== Rattus norvegicus Abhd12 – Lysophosphatidylserine lipase ABHD12 ==

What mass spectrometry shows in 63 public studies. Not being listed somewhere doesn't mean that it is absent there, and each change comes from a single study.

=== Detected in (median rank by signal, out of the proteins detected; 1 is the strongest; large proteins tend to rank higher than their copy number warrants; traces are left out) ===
  lateral septum: rank 800 of 3800 (1 study)
  spinal cord: rank 1200 of 5500 (4 studies, 280 to 1700)
  trigeminal ganglion: rank 1100 of 4800 (1 study)
  frontal cortex: rank 1300 of 5800 (2 studies, 420 to 2100)
  cortical neurons: rank 1200 of 4700 (1 study)
  RCS cells: rank 1000 of 3400 (1 study)
  cochlea: rank 860 of 2000 (1 study)
  hippocampus: rank 1500 of 4600 (8 studies, middle half 1300 to 1900)
  NR8383 cells: rank 1700 of 6000 (1 study)
  spleen: rank 1200 of 2600 (1 study)
  oligodendrocyte precursor cells: rank 1300 of 3400 (1 study)
  neocortex: rank 1300 of 3300 (1 study)
  biotube graft: rank 920 of 1600 (1 study)
  medial prefrontal cortex: rank 1600 of 4500 (1 study)
  INS-1E cells: rank 2400 of 10000 (1 study)
  R28 cells: rank 1500 of 4200 (1 study)
  ovary: rank 1200 of 2300 (1 study)
  cerebellar white matter: rank 1700 of 4900 (1 study)
  lung: rank 2100 of 6400 (2 studies, 1400 to 2700)
  cardiomyocytes: rank 1900 of 5500 (1 study)
  cultured neuronal cells: rank 2100 of 6300 (1 study)
  brain: rank 1500 of 3300 (8 studies, middle half 1300 to 1700)
  nucleus accumbens: rank 2200 of 5900 (2 studies, 1800 to 2500)
  medial amygdala: rank 1900 of 4500 (1 study)
  cerebellum molecular layer: rank 2100 of 5100 (1 study)
  testis: rank 1700 of 2900 (1 study)
  INS-1 832/13 cells: rank 1800 of 3200 (1 study)
  bone marrow mesenchymal stromal cells: rank 2700 of 7300 (1 study)
  INS-1 cells: rank 2300 of 5000 (1 study)
  glomerulus: rank 2800 of 6200 (1 study)
  heart left ventricle: rank 2100 of 3300 (1 study)
  cerebral cortex: rank 2400 of 3900 (1 study)
  heart: rank 2900 of 5500 (4 studies, 1300 to 3500)
  neurointermediate lobe of pituitary: rank 3400 of 7400 (2 studies, 2700 to 4000)
  astrocytes: rank 2400 of 3700 (1 study)
  primitive heart tube: rank 3400 of 7100 (1 study)
  kidney tubules: rank 3200 of 5900 (1 study)
  prostate: rank 2600 of 3900 (1 study)
  heart primordium: rank 3700 of 7200 (1 study)
  kidney: rank 4000 of 7600 (2 studies, 3600 to 4300)
  left ventricle: rank 3300 of 5400 (1 study)
  liver: rank 3100 of 4600 (3 studies, 1800 to 3600)
  right ventricle: rank 3400 of 5300 (1 study)
  left atrium: rank 3600 of 5600 (1 study)
  right atrium: rank 3700 of 5700 (1 study)

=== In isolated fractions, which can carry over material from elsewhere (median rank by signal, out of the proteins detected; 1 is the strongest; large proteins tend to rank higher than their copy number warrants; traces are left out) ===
  brain, synaptic vesicles: rank 600 of 3200 (1 study)
  L6 myoblasts, membranes: rank 920 of 6200 (1 study)
  cultured neurons, membranes: rank 580 of 2300 (1 study)
  INS-1E cells, membranes: rank 1200 of 9300 (1 study)
  hippocampus, synaptoneurosomes: rank 850 of 3800 (1 study)
  liver, microsomes: rank 1400 of 5400 (1 study)
  frontal cortex, synaptosomes: rank 1600 of 6700 (1 study)

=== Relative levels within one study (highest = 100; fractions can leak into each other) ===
  brain 100, spleen 50, lung 34, testis 29, down to kidney 15
  fractions of INS-1E cells: membranes 100, whole 48, nucleus 33

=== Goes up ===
  6 days of differentiation vs undifferentiated [primary oligodendrocyte precursor cells from neonatal rat cortex, differentiated in culture]: 2.3-fold (n=2)

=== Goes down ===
  3 days of differentiation vs undifferentiated myoblasts [membrane-enriched fraction of rat L6 myoblast cell line differentiated into myotubes]: 1.4-fold (n=3)
  7-day myotubes vs undifferentiated myoblasts [membrane-enriched fraction of rat L6 myoblast cell line differentiated into myotubes]: 1.8-fold (n=3)

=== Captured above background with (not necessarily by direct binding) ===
  PDE2A2-mCherry pull-down vs mCherry alone [RFP-Trap pull-downs from neonatal rat ventricular myocytes]: quantified only in PDE2A2 bait (n=3)

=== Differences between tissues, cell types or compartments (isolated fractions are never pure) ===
  synaptic vesicle fraction vs synaptosome fraction [Rattus norvegicus brain]: 1.6-fold higher (n=3)
  membrane fraction vs total lysate [Rattus norvegicus INS-1E cells]: 1.8-fold higher (n=3)
  kidney vs lung [Rattus norvegicus]: 2-fold lower (n=8, technical repeats)
  liver vs brain [Rattus norvegicus]: 5.9-fold lower (n=8, technical repeats)